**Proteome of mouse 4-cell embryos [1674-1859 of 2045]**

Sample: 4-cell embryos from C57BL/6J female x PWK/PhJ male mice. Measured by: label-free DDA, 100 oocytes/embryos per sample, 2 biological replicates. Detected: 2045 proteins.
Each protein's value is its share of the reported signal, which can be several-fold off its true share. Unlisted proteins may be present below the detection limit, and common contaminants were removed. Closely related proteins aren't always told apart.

1674. Mtfr1l (Mitochondrial fission regulator 1-like) [Q9CWE0]  8.5 ppm, found in 1 of 2
1675. Ifitm3 (Interferon-induced transmembrane protein 3) [Q9CQW9]  8.5 ppm, found in 1 of 2
1676. Cnot10 (CCR4-NOT transcription complex subunit 10) [Q8BH15]  8.4 ppm
1677. Pfkp (ATP-dependent 6-phosphofructokinase, platelet type) [Q9WUA3]  8.4 ppm, found in 1 of 2
1678. Ppp6c (Serine/threonine-protein phosphatase 6 catalytic subunit) [Q9CQR6]  8.4 ppm, found in 1 of 2
1679. Timm13 (Mitochondrial import inner membrane translocase subunit Tim13) [P62075]  8.4 ppm, found in 1 of 2
1680. Mtch1 (Mitochondrial carrier homolog 1) [Q791T5]  8.4 ppm, found in 1 of 2
1681. Ptpn18 (Tyrosine-protein phosphatase non-receptor type 18) [Q61152]  8.3 ppm, found in 1 of 2
1682. Rdh12 (Retinol dehydrogenase 12) [Q8BYK4]  8.3 ppm, found in 1 of 2
1683. Aurka (Aurora kinase A) [P97477]  8.3 ppm, found in 1 of 2
1684. Usp4 (Ubiquitin carboxyl-terminal hydrolase 4) [P35123]  8.3 ppm, found in 1 of 2
1685. Ctsc (Dipeptidyl peptidase 1) [P97821]  8.3 ppm, found in 1 of 2
1686. Fhip1a (FHF complex subunit HOOK-interacting protein 1A) [Q505K2]  8.3 ppm, found in 1 of 2
1687. Rpl32 (Large ribosomal subunit protein eL32) [P62911]  8.2 ppm, found in 1 of 2
1688. Ptgr2 (Prostaglandin reductase 2) [Q8VDQ1]  8.2 ppm, found in 1 of 2
1689. Twf2 (Twinfilin-2) [Q9Z0P5]  8.2 ppm, found in 1 of 2
1690. Snx3 (Sorting nexin-3) [O70492]  8.2 ppm, found in 1 of 2
1691. Usp30 (Ubiquitin carboxyl-terminal hydrolase 30) [Q3UN04]  8.2 ppm, found in 1 of 2
1692. Nudt9 (ADP-ribose pyrophosphatase, mitochondrial) [Q8BVU5]  8.1 ppm, found in 1 of 2
1693. Isoc1 (Isochorismatase domain-containing protein 1) [Q91V64]  8.1 ppm, found in 1 of 2
1694. Trmt11 (tRNA (guanine(10)-N(2))-methyltransferase TRMT11) [Q9CWH5]  8 ppm, found in 1 of 2
1695. Ttc1 (Tetratricopeptide repeat protein 1) [Q91Z38]  8 ppm, found in 1 of 2
1696. Cds2 (Phosphatidate cytidylyltransferase 2) [Q99L43]  8 ppm, found in 1 of 2
1697. Pdcd6 (Programmed cell death protein 6) [P12815]  8 ppm, found in 1 of 2
1698. Mcm7 (DNA replication licensing factor MCM7) [Q61881]  8 ppm, found in 1 of 2
1699. Ube2e1 (Ubiquitin-conjugating enzyme E2 E1) [P52482]  7.9 ppm, found in 1 of 2
1700. Ehd3 (EH domain-containing protein 3) [Q9QXY6]  7.8 ppm, found in 1 of 2
1701. Naa11 (N-alpha-acetyltransferase 11) [Q3UX61]  7.8 ppm, found in 1 of 2
1702. Gcnt4 (Beta-1,3-galactosyl-O-glycosyl-glycoprotein beta-1,6-N-acetylglucosaminyltransferase 4) [E9Q649]  7.8 ppm, found in 1 of 2
1703. Nhlrc2 (NHL repeat-containing protein 2) [Q8BZW8]  7.8 ppm, found in 1 of 2
1704. Stk24 (Serine/threonine-protein kinase 24) [Q99KH8]  7.8 ppm, found in 1 of 2
1705. Ublcp1 (Ubiquitin-like domain-containing CTD phosphatase 1) [Q8BGR9]  7.8 ppm, found in 1 of 2
1706. Cmas (N-acylneuraminate cytidylyltransferase) [Q99KK2]  7.7 ppm, found in 1 of 2
1707. Ssr4 (Translocon-associated protein subunit delta) [Q62186]  7.7 ppm
1708. Ndufc2 (NADH dehydrogenase [ubiquinone] 1 subunit C2) [Q9CQ54]  7.7 ppm, found in 1 of 2
1709. Acaa1b (3-ketoacyl-CoA thiolase B, peroxisomal) [Q8VCH0]  7.7 ppm, found in 1 of 2
1710. Fnta (Protein farnesyltransferase/geranylgeranyltransferase type-1 subunit alpha) [Q61239]  7.7 ppm, found in 1 of 2
1711. Sf3b4 (Splicing factor 3B subunit 4) [Q8QZY9]  7.7 ppm, found in 1 of 2
1712. Txndc9 (Thioredoxin domain-containing protein 9) [Q9CQ79]  7.7 ppm, found in 1 of 2
1713. Lyrm4 (LYR motif-containing protein 4) [Q8K215]  7.7 ppm, found in 1 of 2
1714. Men1 (Menin) [O88559]  7.6 ppm, found in 1 of 2
1715. Shmt1 (Serine hydroxymethyltransferase, cytosolic) [P50431]  7.6 ppm, found in 1 of 2
1716. Eif1b (Eukaryotic translation initiation factor 1b) [Q9CXU9]  7.6 ppm, found in 1 of 2
1717. Hspa12a (Heat shock 70 kDa protein 12A) [Q8K0U4]  7.6 ppm
1718. Crkl (Crk-like protein) [P47941]  7.6 ppm, found in 1 of 2
1719. Fyco1 (FYVE and coiled-coil domain-containing protein 1) [Q8VDC1]  7.6 ppm, found in 1 of 2
1720. Pmm2 (Phosphomannomutase 2) [Q9Z2M7]  7.5 ppm, found in 1 of 2
1721. Rnf25 (E3 ubiquitin-protein ligase RNF25) [Q9QZR0]  7.5 ppm, found in 1 of 2
1722. Hras (GTPase HRas) [Q61411]  7.5 ppm, found in 1 of 2
1723. Top2a (DNA topoisomerase 2-alpha) [Q01320]  7.5 ppm, found in 1 of 2
1724. C2cd5 (C2 domain-containing protein 5) [Q7TPS5]  7.5 ppm, found in 1 of 2
1725. Safb/Safb2 (Scaffold attachment factor B1) [D3YXK2]  7.5 ppm, found in 1 of 2
1726. Gga3 (ADP-ribosylation factor-binding protein GGA3) [Q8BMI3]  7.5 ppm, found in 1 of 2
1727. Golph3 (Golgi phosphoprotein 3) [Q9CRA5]  7.5 ppm, found in 1 of 2
1728. Mavs (Mitochondrial antiviral-signaling protein) [Q8VCF0]  7.5 ppm, found in 1 of 2
1729. Mia3 (Transport and Golgi organization protein 1 homolog) [Q8BI84]  7.5 ppm, found in 1 of 2
1730. Tmem43 (Transmembrane protein 43) [Q9DBS1]  7.4 ppm, found in 1 of 2
1731. Tnfaip8 (Tumor necrosis factor alpha-induced protein 8) [Q921Z5]  7.4 ppm, found in 1 of 2
1732. Mtr (Methionine synthase) [A6H5Y3]  7.4 ppm, found in 1 of 2
1733. Mboat7 (Membrane-bound acylglycerophosphatidylinositol O-acyltransferase MBOAT7) [Q8CHK3]  7.4 ppm, found in 1 of 2
1734. Nubpl (Iron-sulfur cluster transfer protein NUBPL) [Q9CWD8]  7.4 ppm, found in 1 of 2
1735. Nudcd1 (NudC domain-containing protein 1) [Q6PIP5]  7.4 ppm, found in 1 of 2
1736. Ilf2 (Interleukin enhancer-binding factor 2) [Q9CXY6]  7.4 ppm, found in 1 of 2
1737. Bdh1 (D-beta-hydroxybutyrate dehydrogenase, mitochondrial) [Q80XN0]  7.3 ppm, found in 1 of 2
1738. Wnk1 (Serine/threonine-protein kinase WNK1) [P83741]  7.3 ppm, found in 1 of 2
1739. Cmpk2 (UMP-CMP kinase 2, mitochondrial) [Q3U5Q7]  7.3 ppm, found in 1 of 2
1740. Ube2a/Ube2b (Ubiquitin-conjugating enzyme E2 A) [Q9Z255]  7.3 ppm, found in 1 of 2
1741. Atp9a (Probable phospholipid-transporting ATPase IIA) [O70228]  7.3 ppm, found in 1 of 2
1742. Tprg1l (Tumor protein p63-regulated gene 1-like protein) [Q9DBS2]  7.3 ppm, found in 1 of 2
1743. Ndufb7 (NADH dehydrogenase [ubiquinone] 1 beta subcomplex subunit 7) [Q9CR61]  7.3 ppm, found in 1 of 2
1744. Hid1 (Protein HID1) [Q8R1F6]  7.2 ppm
1745. Prep (Prolyl endopeptidase) [Q9QUR6]  7.2 ppm, found in 1 of 2
1746. Ap2a2 (AP-2 complex subunit alpha-2) [P17427]  7.2 ppm, found in 1 of 2
1747. Gna11 (Guanine nucleotide-binding protein subunit alpha-11) [P21278]  7.2 ppm, found in 1 of 2
1748. Lrrc57 (Leucine-rich repeat-containing protein 57) [Q9D1G5]  7.1 ppm, found in 1 of 2
1749. Lap3 (Cytosol aminopeptidase) [Q9CPY7]  7.1 ppm, found in 1 of 2
1750. Ndufb9 (NADH dehydrogenase [ubiquinone] 1 beta subcomplex subunit 9) [Q9CQJ8]  7.1 ppm, found in 1 of 2
1751. Mia2 (Melanoma inhibitory activity protein 2) [Q91ZV0]  7.1 ppm, found in 1 of 2
1752. Dera (Deoxyribose-phosphate aldolase) [Q91YP3]  7.1 ppm, found in 1 of 2
1753. Nfu1 (NFU1 iron-sulfur cluster scaffold homolog, mitochondrial) [Q9QZ23]  7 ppm, found in 1 of 2
1754. Ccdc186 (Coiled-coil domain-containing protein 186) [Q8C9S4]  7 ppm, found in 1 of 2
1755. Specc1l (Cytospin-A) [Q2KN98]  7 ppm, found in 1 of 2
1756. Ankle2 (Ankyrin repeat and LEM domain-containing protein 2) [Q6P1H6]  7 ppm, found in 1 of 2
1757. Phf5a (PHD finger-like domain-containing protein 5A) [P83870]  7 ppm, found in 1 of 2
1758. Tmod3 (Tropomodulin-3) [Q9JHJ0]  7 ppm, found in 1 of 2
1759. Gtse1 (G2 and S phase-expressed protein 1) [Q8R080]  7 ppm, found in 1 of 2
1760. Trappc12 (Trafficking protein particle complex subunit 12) [Q8K2L8]  7 ppm, found in 1 of 2
1761. Snx18 (Sorting nexin-18) [Q91ZR2]  6.9 ppm, found in 1 of 2
1762. Dbnl (Drebrin-like protein) [Q62418]  6.9 ppm, found in 1 of 2
1763. Scamp5 (Secretory carrier-associated membrane protein 5) [Q9JKD3]  6.9 ppm, found in 1 of 2
1764. Dkc1 (H/ACA ribonucleoprotein complex subunit DKC1) [Q9ESX5]  6.9 ppm, found in 1 of 2
1765. Cmc4 (Cx9C motif-containing protein 4) [Q61908]  6.9 ppm, found in 1 of 2
1766. Rab27a (Ras-related protein Rab-27A) [Q9ERI2]  6.8 ppm, found in 1 of 2
1767. Pacs1 (Phosphofurin acidic cluster sorting protein 1) [Q8K212]  6.8 ppm, found in 1 of 2
1768. Fip1l1 (Pre-mRNA 3'-end-processing factor FIP1) [Q9D824]  6.8 ppm, found in 1 of 2
1769. Cd151 (CD151 antigen) [O35566]  6.8 ppm, found in 1 of 2
1770. Prmt1 (Protein arginine N-methyltransferase 1) [Q9JIF0]  6.8 ppm, found in 1 of 2
1771. Uck2 (Uridine-cytidine kinase 2) [Q99PM9]  6.8 ppm
1772. Cert1 (Ceramide transfer protein) [Q9EQG9]  6.8 ppm
1773. Ndrg4 (Protein NDRG4) [Q8BTG7]  6.7 ppm, found in 1 of 2
1774. Rab38 (Ras-related protein Rab-38) [Q8QZZ8]  6.7 ppm, found in 1 of 2
1775. Elac2 (Zinc phosphodiesterase ELAC protein 2) [Q80Y81]  6.7 ppm, found in 1 of 2
1776. Nudt19 (Acyl-coenzyme A diphosphatase NUDT19) [P11930]  6.7 ppm, found in 1 of 2
1777. Bsdc1 (BSD domain-containing protein 1) [Q80Y55]  6.7 ppm, found in 1 of 2
1778. Ubxn7 (UBX domain-containing protein 7) [Q6P5G6]  6.7 ppm, found in 1 of 2
1779. Atad3a (ATPase family AAA domain-containing protein 3A) [Q925I1]  6.7 ppm, found in 1 of 2
1780. Cirbp (Cold-inducible RNA-binding protein) [P60824]  6.7 ppm, found in 1 of 2
1781. Pdp1 ([Pyruvate dehydrogenase [acetyl-transferring]]-phosphatase 1, mitochondrial) [Q3UV70]  6.7 ppm, found in 1 of 2
1782. Senp8 (Sentrin-specific protease 8) [Q9D2Z4]  6.6 ppm, found in 1 of 2
1783. Znf622 (Cytoplasmic 60S subunit biogenesis factor ZNF622) [Q91VY9]  6.6 ppm, found in 1 of 2
1784. Aktip (AKT-interacting protein) [Q64362]  6.6 ppm, found in 1 of 2
1785. Tra2b (Transformer-2 protein homolog beta) [P62996]  6.6 ppm, found in 1 of 2
1786. Prkar1a (cAMP-dependent protein kinase type I-alpha regulatory subunit) [Q9DBC7]  6.6 ppm, found in 1 of 2
1787. Snrpd3 (Small nuclear ribonucleoprotein Sm D3) [P62320]  6.6 ppm, found in 1 of 2
1788. Smc4 (Structural maintenance of chromosomes protein 4) [Q8CG47]  6.5 ppm, found in 1 of 2
1789. Ap3m1 (AP-3 complex subunit mu-1) [Q9JKC8]  6.5 ppm, found in 1 of 2
1790. Washc2 (WASH complex subunit 2) [Q6PGL7]  6.5 ppm, found in 1 of 2
1791. Chek1 (Serine/threonine-protein kinase Chk1) [O35280]  6.5 ppm, found in 1 of 2
1792. Dusp12 (Dual specificity protein phosphatase 12) [Q9D0T2]  6.4 ppm, found in 1 of 2
1793. Itga6 (Integrin alpha-6) [Q61739]  6.4 ppm, found in 1 of 2
1794. Mtfr2 (Mitochondrial fission regulator 2) [Q8VED8]  6.4 ppm, found in 1 of 2
1795. Sytl4 (Synaptotagmin-like protein 4) [Q9R0Q1]  6.4 ppm, found in 1 of 2
1796. Scyl1 (N-terminal kinase-like protein) [Q9EQC5]  6.3 ppm, found in 1 of 2
1797. Sec23ip (SEC23-interacting protein) [Q6NZC7]  6.3 ppm, found in 1 of 2
1798. Sdhc (Succinate dehydrogenase cytochrome b560 subunit, mitochondrial) [Q9CZB0]  6.3 ppm, found in 1 of 2
1799. Wdr20 (WD repeat-containing protein 20) [Q9D5R2]  6.3 ppm, found in 1 of 2
1800. Ndufb3 (NADH dehydrogenase [ubiquinone] 1 beta subcomplex subunit 3) [Q9CQZ6]  6.3 ppm, found in 1 of 2
1801. Itm2b (Integral membrane protein 2B) [O89051]  6.3 ppm, found in 1 of 2
1802. Spast (Spastin) [Q9QYY8]  6.2 ppm, found in 1 of 2
1803. Sf3b1 (Splicing factor 3B subunit 1) [Q99NB9]  6.2 ppm, found in 1 of 2
1804. Stxbp2 (Syntaxin-binding protein 2) [Q64324]  6.2 ppm, found in 1 of 2
1805. Mcmbp (Mini-chromosome maintenance complex-binding protein) [Q8R3C0]  6.1 ppm, found in 1 of 2
1806. Nop2 (28S rRNA (cytosine-C(5))-methyltransferase) [Q922K7]  6.1 ppm, found in 1 of 2
1807. Mcfd2 (Multiple coagulation factor deficiency protein 2 homolog) [Q8K5B2]  6.1 ppm, found in 1 of 2
1808. Knstrn (Small kinetochore-associated protein) [Q9D9Z1]  6.1 ppm, found in 1 of 2
1809. Nup43 (Nucleoporin Nup43) [P59235]  6.1 ppm, found in 1 of 2
1810. Carm1 (Histone-arginine methyltransferase CARM1) [Q9WVG6]  6.1 ppm, found in 1 of 2
1811. Gmppb (Mannose-1-phosphate guanylyltransferase catalytic subunit beta) [Q8BTZ7]  6.1 ppm, found in 1 of 2
1812. Mad2l1bp (MAD2L1-binding protein) [Q9DCX1]  6.1 ppm, found in 1 of 2
1813. Mat1a (S-adenosylmethionine synthase isoform type-1) [Q91X83]  6.1 ppm, found in 1 of 2
1814. Ska3 (SKA complex subunit 3) [Q8C263]  6.1 ppm, found in 1 of 2
1815. Acp6 (Lysophosphatidic acid phosphatase type 6) [Q8BP40]  6.1 ppm, found in 1 of 2
1816. Diablo (Diablo IAP-binding mitochondrial protein) [Q9JIQ3]  6.1 ppm, found in 1 of 2
1817. Mybbp1a (Myb-binding protein 1A) [Q7TPV4]  6.1 ppm, found in 1 of 2
1818. Anxa5 (Annexin A5) [P48036]  6 ppm, found in 1 of 2
1819. Fam221a (Protein FAM221A) [Q8C790]  6 ppm, found in 1 of 2
1820. Arpc1a (Actin-related protein 2/3 complex subunit 1A) [Q9R0Q6]  5.9 ppm, found in 1 of 2
1821. Stx8 (Syntaxin-8) [O88983]  5.9 ppm, found in 1 of 2
1822. Kcmf1 (E3 ubiquitin-protein ligase KCMF1) [Q80UY2]  5.9 ppm, found in 1 of 2
1823. Fut11 (GDP-fucose protein O-fucosyltransferase 4) [Q8BHC9]  5.9 ppm, found in 1 of 2
1824. Myo1c (Unconventional myosin-Ic) [Q9WTI7]  5.9 ppm, found in 1 of 2
1825. Pex6 (Peroxisomal ATPase PEX6) [Q99LC9]  5.8 ppm, found in 1 of 2
1826. Exosc8 (Exosome complex component RRP43) [Q9D753]  5.8 ppm, found in 1 of 2
1827. Cip2a (Protein CIP2A) [Q8BWY9]  5.8 ppm, found in 1 of 2
1828. Trappc4 (Trafficking protein particle complex subunit 4) [Q9ES56]  5.8 ppm, found in 1 of 2
1829. Sf3a1 (Splicing factor 3A subunit 1) [Q8K4Z5]  5.8 ppm, found in 1 of 2
1830. Erlec1 (Endoplasmic reticulum lectin 1) [Q8VEH8]  5.7 ppm, found in 1 of 2
1831. Kif11 (Kinesin-like protein KIF11) [Q6P9P6]  5.7 ppm, found in 1 of 2
1832. Parp1 (Poly [ADP-ribose] polymerase 1) [P11103]  5.7 ppm, found in 1 of 2
1833. Ugdh (UDP-glucose 6-dehydrogenase) [O70475]  5.7 ppm, found in 1 of 2
1834. Ahcyl2 (Putative adenosylhomocysteinase 3) [Q68FL4]  5.6 ppm, found in 1 of 2
1835. Cetn2 (Centrin-2) [Q9R1K9]  5.6 ppm, found in 1 of 2
1836. Hnrnpm (Heterogeneous nuclear ribonucleoprotein M) [Q9D0E1]  5.6 ppm
1837. Rad51 (DNA repair protein RAD51 homolog 1) [Q08297]  5.6 ppm, found in 1 of 2
1838. Dhx15 (ATP-dependent RNA helicase DHX15) [O35286]  5.6 ppm
1839. Stx7 (Syntaxin-7) [O70439]  5.6 ppm, found in 1 of 2
1840. Reps1 (RalBP1-associated Eps domain-containing protein 1) [O54916]  5.6 ppm, found in 1 of 2
1841. Ppif (Peptidyl-prolyl cis-trans isomerase F, mitochondrial) [Q99KR7]  5.6 ppm, found in 1 of 2
1842. Pigk (GPI-anchor transamidase) [Q9CXY9]  5.5 ppm, found in 1 of 2
1843. Rint1 (RAD50-interacting protein 1) [Q8BZ36]  5.5 ppm, found in 1 of 2
1844. U2af1 (Splicing factor U2AF 35 kDa subunit) [Q9D883]  5.5 ppm, found in 1 of 2
1845. Slc35b2 (Adenosine 3'-phospho 5'-phosphosulfate transporter 1) [Q91ZN5]  5.5 ppm, found in 1 of 2
1846. Tex2 (Testis-expressed protein 2) [Q6ZPJ0]  5.5 ppm, found in 1 of 2
1847. Gstz1 (Maleylacetoacetate isomerase) [Q9WVL0]  5.5 ppm, found in 1 of 2
1848. Srsf5 (Serine/arginine-rich splicing factor 5) [O35326]  5.4 ppm, found in 1 of 2
1849. Gch1 (GTP cyclohydrolase 1) [Q05915]  5.4 ppm, found in 1 of 2
1850. Cbx3 (Chromobox protein homolog 3) [P23198]  5.3 ppm, found in 1 of 2
1851. Tmem126a (Transmembrane protein 126A) [Q9D8Y1]  5.3 ppm, found in 1 of 2
1852. Clns1a (Methylosome subunit pICln) [Q61189]  5.3 ppm, found in 1 of 2
1853. Actr10 (Actin-related protein 10) [Q9QZB7]  5.3 ppm, found in 1 of 2
1854. Sar1b (Small COPII coat GTPase SAR1B) [Q9CQC9]  5.3 ppm, found in 1 of 2
1855. Dusp14 (Dual specificity protein phosphatase 14) [Q9JLY7]  5.2 ppm, found in 1 of 2
1856. Arfgap3 (ADP-ribosylation factor GTPase-activating protein 3) [Q9D8S3]  5.2 ppm, found in 1 of 2
1857. Gid8 (Glucose-induced degradation protein 8 homolog) [Q9D7M1]  5.2 ppm, found in 1 of 2
1858. Ranbp2 (E3 SUMO-protein ligase RanBP2) [Q9ERU9]  5.2 ppm
1859. Mpc2 (Mitochondrial pyruvate carrier 2) [Q9D023]  5.2 ppm, found in 1 of 2